Homo sapiens PMS2CL Protein PMS2CL

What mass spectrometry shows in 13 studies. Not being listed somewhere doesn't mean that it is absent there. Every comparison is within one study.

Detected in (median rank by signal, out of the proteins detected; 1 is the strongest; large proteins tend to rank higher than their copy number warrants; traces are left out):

* HEK293T cells [#4200 of 7200 (2 studies, 3500 to 4900)]

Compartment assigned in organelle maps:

* cytosol [HEK293 cells]

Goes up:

* primary B cells isolated from human peripheral blood and cultured | EBV infection (4 days) vs uninfected | 1.8x (n=3)
* primary B cells isolated from human peripheral blood and cultured | EBV infection (7 days) vs uninfected | 2.1x (n=3)
* cultured human cells (FamC set) | Torin plus CK2 inhibitor vs Torin alone | 1.4x (n=4)
* immortalized human KM155C25 skeletal muscle satellite cells | differentiation day 1 (24 h) vs proliferating myoblasts (day -1) | 1.3x (n=3)

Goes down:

* human A375 melanoma cells | gemcitabine (20 nM, 24 h) vs untreated | 1.6x (n=3)
* human MCF7 breast cancer cells | long-term estrogen-deprived (LTED) vs parental, both serum-starved and unstimulated | 2.4x (n=3)

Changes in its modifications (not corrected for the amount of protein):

* S159 phosphorylation (Q68D20): human PANC-1 pancreatic carcinoma cells | vvDD-IL2 vaccinia virus infection vs mock | 1.7x lower (n=4)
* S161 phosphorylation (Q68D20): human OVCAR-8 ovarian cancer cells | brigatinib (2.5 µM, 24 h) vs untreated | 1.7x lower (n=3)
* S50 phosphorylation (Q68D20): human U251 glioblastoma cells | 10 µM ALGERNON (72 h) vs untreated | 2x higher (n=4)
* S59 phosphorylation (Q68D20): human liver cancer cells | PIM3 overexpression vs control | 1.7x higher (n=3)
* S59 phosphorylation (Q68D20): human U251 glioblastoma cells | 10 µM ALGERNON (72 h) vs untreated | 1.6x higher (n=4)
* T183 phosphorylation (Q68D20): human SU-DHL-4 cells | additional 10% serum (10 min) vs untreated | 40x higher (n=4)
* T53 phosphorylation (Q68D20): human U251 glioblastoma cells | 10 µM ALGERNON (72 h) vs untreated | 1.9x higher (n=4)